Title: Meis2 – Homeobox protein Meis2, Mus musculus [P97367]

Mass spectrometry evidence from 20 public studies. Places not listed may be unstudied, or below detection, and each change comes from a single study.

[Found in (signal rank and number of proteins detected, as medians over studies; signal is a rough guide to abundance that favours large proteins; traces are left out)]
• glomerulus	#2400 of 7400 (2 studies, 1300 to 3500)
• olfactory bulb	#2200 of 4800 (2 studies, 1000 to 3500)
• kidney glomerulus	#3200 of 8800 (1 study)
• cortical neurons (Mus musculus with West Nile virus)	#2800 of 4800 (1 study)
• NIH-3T3 cells	#2800 of 4300 (1 study)
• cortical neurons	#3600 of 6900 (3 studies, 2500 to 5000)
• glomeruli	#4300 of 9700 (1 study)
• cardiac outflow tract	#3500 of 6200 (1 study)
• B16-F10 cells	#4200 of 7400 (1 study)
• retina	#3900 of 6100 (1 study)
• pancreatic islets	#5000 of 8500 (2 studies, 5000 to 5100)
• embryonic fibroblasts	#4600 of 6900 (1 study)
• striatum	#5900 of 8800 (1 study)

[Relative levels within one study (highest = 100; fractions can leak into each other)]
• fractions of neural stem cells: nucleus 100, whole 48, cytosol 46

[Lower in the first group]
• brain of C57BL/6J mice; 4 weeks vs 1 week of age: 1.7-fold (n=9)
• intestinal epithelial cells isolated from the colon of mice; wild-type Citrobacter rodentium infection vs uninfected: 1.6-fold (n=2)

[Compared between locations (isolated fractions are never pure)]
• mouse neural stem cells; nucleus vs whole cell input: 2.1-fold higher (n=4)
• mouse neural stem cells; nucleus vs cytosol: 2.2-fold higher (n=4)